## Exercise and brain mitochondrial proteins in female Drosophila melanogaster from a western-diet lineage

Female fruit flies from a lineage whose ancestors were fed a calorie-rich western-style diet were compared with and without added exercise. Exercise is typically imposed on flies by repeatedly triggering climbing. Brain mitochondria were then prepared to see whether physical activity modifies the diet-linked changes.

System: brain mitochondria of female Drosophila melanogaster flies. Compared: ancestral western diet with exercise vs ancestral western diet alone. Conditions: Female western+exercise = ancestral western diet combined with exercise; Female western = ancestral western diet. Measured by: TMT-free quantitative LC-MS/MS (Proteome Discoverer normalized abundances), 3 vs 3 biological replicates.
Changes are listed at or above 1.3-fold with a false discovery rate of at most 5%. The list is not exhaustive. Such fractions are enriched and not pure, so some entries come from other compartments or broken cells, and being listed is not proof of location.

Of 2034 proteins tested, 1 was higher and none lower in “Female western+exercise” than in “Female western”.

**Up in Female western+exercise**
symbol	name	fold	same direction in
hig	Locomotion-related protein Hikaru genki	3.1x	3/3

Hikaru genki, a secreted synaptic protein required for normal locomotor behaviour, is the single protein that passes the threshold. It is not a mitochondrial protein, and its detection reflects synaptic material in a crude mitochondrial fraction.